== LDHB – L-lactate dehydrogenase in Macaca mulatta ==

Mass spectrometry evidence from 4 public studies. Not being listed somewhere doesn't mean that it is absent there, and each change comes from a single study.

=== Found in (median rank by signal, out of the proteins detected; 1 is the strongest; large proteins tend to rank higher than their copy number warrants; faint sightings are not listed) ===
* kidney  no. 24 of 5900 (1 study)
* heart  no. 24 of 3300 (1 study)
* hippocampus  no. 42 of 5800 (1 study)
* hypothalamus  no. 44 of 6100 (1 study)
* frontal pole  no. 47 of 6000 (1 study)
* superior temporal gyrus  no. 47 of 6000 (1 study)
* primary visual cortex  no. 25 of 1200 (1 study)
* supramarginal gyrus  no. 60 of 6200 (1 study)
* duodenum  no. 61 of 5900 (1 study)
* entorhinal cortex  no. 36 of 1300 (1 study)
* pituitary gland  no. 93 of 7200 (1 study)
* dorsolateral prefrontal cortex  no. 37 of 1100 (1 study)
* adrenal gland  no. 100 of 7100 (1 study)
* thymus  no. 110 of 6800 (1 study)
* stomach  no. 120 of 6600 (1 study)
* spleen  no. 120 of 6400 (1 study)
* fallopian tube  no. 150 of 6400 (1 study)
* lung  no. 160 of 6200 (1 study)
* ileocecum  no. 150 of 5300 (1 study)
* seminal plasma  no. 94 of 1600 (1 study)
* ovary  no. 160 of 4400 (1 study)
* skeletal muscle  no. 110 of 2000 (1 study)
* uterus  no. 170 of 4800 (1 study)
* cecum  no. 200 of 6500 (1 study)
* skin of back  no. 210 of 5300 (1 study)
* pancreas  no. 220 of 5300 (1 study)
* aortic arch  no. 240 of 4800 (1 study)
* femoral artery  no. 240 of 3500 (1 study)
* carotid artery  no. 270 of 4500 (1 study)
* facial skin  no. 280 of 3400 (1 study)
* thyroid gland  no. 340 of 5000 (1 study)
* femoral vein  no. 300 of 3300 (1 study)
* liver  no. 760 of 4900 (1 study)

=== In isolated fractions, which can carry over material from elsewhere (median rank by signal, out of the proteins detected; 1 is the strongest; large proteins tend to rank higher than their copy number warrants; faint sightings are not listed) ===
* amniotic fluid, depleted of abundant proteins  no. 230 of 1300 (1 study)

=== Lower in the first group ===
* gestation day 135 vs day 85, in albumin-depleted amniotic fluid from pregnant rhesus macaques: 1.3-fold (n=7)